Title: Escherichia coli ligA – DNA ligase [P15042]

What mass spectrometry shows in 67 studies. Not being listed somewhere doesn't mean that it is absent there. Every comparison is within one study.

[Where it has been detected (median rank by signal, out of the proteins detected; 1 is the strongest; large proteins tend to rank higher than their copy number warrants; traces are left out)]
- cultured cells (Escherichia coli with Escherichia virus T7); #320 of 2700 (1 study)
- cultured cells; #710 of 1800 (58 studies, middle half 550 to 800)
- cultured cells (Escherichia coli with Eggerthella lenta); #700 of 1300 (1 study)
- biofilm; #930 of 2100 (2 studies, 820 to 1000)
- adhered cells; #680 of 1000 (1 study)
- cultured cells (Escherichia coli with Escherichia phage hildybeyeler); #1000 of 2400 (1 study)
- cultured cells (Escherichia coli with Piromyces finnis); #900 of 1600 (1 study)
- SNU-C5 cells (Homo sapiens with Escherichia coli); #6200 of 9100 (1 study)

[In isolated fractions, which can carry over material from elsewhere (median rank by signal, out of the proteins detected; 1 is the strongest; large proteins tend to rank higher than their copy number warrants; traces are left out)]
- cultured cells, membrane vesicles; #280 of 1500 (1 study)
- cultured cells, membrane vesicles, gradient fraction 10; #240 of 1100 (1 study)
- cultured cells, membrane vesicles, gradient fraction 8; #330 of 2000 (1 study)
- cultured cells, membrane vesicles, gradient fraction 7; #400 of 2000 (1 study)
- cultured cells, membrane vesicles, gradient fraction 11; #420 of 1900 (1 study)
- cultured cells, membrane vesicles, gradient fraction 6; #480 of 2000 (1 study)
- cultured cells, membranes; #490 of 2000 (1 study)
- cultured cells, membrane vesicles, gradient fraction 5; #570 of 2000 (1 study)

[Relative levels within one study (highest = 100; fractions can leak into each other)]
- fractions of cultured cells: membrane vesicles, gradient fraction 8 100, membrane vesicles 96, membrane vesicles, gradient fraction 10 81, membrane vesicles, gradient fraction 7 80, down to membrane vesicles, gradient fraction 3 50

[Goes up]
- Escherichia coli K-12 cells growing in LB | 90 min outgrowth vs stationary phase (0 min) | 2× (n=2)
- Escherichia coli MG1655 cultures grown to mid-log phase | rpoB H526Y mutant vs wild type | 1.9× (n=3)
- Escherichia coli ATCC 25922 grown to early stationary phase in Mueller-Hinton broth | nitroxoline-resistant mutant M10 vs wild type | 1.9× (n=4)
- engineered formatotrophic Escherichia coli K4 strains carrying the mevalonate pathway plasmid | K4M* strain vs K4e parental strain, during mevalonate production | 1.5× (n=4)
- engineered formatotrophic Escherichia coli K4 strains carrying the mevalonate pathway plasmid | evolved K4Me1 vs K4e parental strain, during mevalonate production | 3× (n=4)
- engineered formatotrophic Escherichia coli K4 strains carrying the mevalonate pathway plasmid | evolved K4Me2 vs K4e parental strain, during mevalonate production | 2.6× (n=4)
- engineered formatotrophic Escherichia coli K4 strains | evolved K4Me1 vs K4e parental strain | 1.8× (n=3)
- human SNU-C5 colorectal cancer cells | EPEC-1 TirAA infection (2 h) vs uninfected | 3.9× (n=2)

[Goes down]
- Escherichia coli W3110 Δrha cells carrying a rhamnose-inducible expression vector, grown in LB | periplasmic hGH production (DsbA signal peptide) vs empty vector | 1.9× (n=3)
- Escherichia coli W3110 Δrha cells carrying a rhamnose-inducible expression vector, grown in LB | periplasmic hGH production (OmpA signal peptide) vs empty vector | 1.7× (n=3)
- Escherichia coli K-12 MG1655 cells grown in Gutnick minimal medium and nitrogen-starved for 24 h | hfq deletion vs wild type | 1.4× (n=3)

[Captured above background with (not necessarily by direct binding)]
- anti-FLAG pull-downs from Escherichia coli K12 lysate with TEV elution | RpoB-SPA pull-down vs untagged K12 mock pull-down | quantified only in RpoB bait (n=3, technical repeats)

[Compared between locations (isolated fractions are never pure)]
- Escherichia coli K-12 MG1655 cells grown in LB to early stationary phase | Tris/Triton X-100-soluble fraction vs Tris-soluble fraction | quantified only in Tris-soluble (n=3)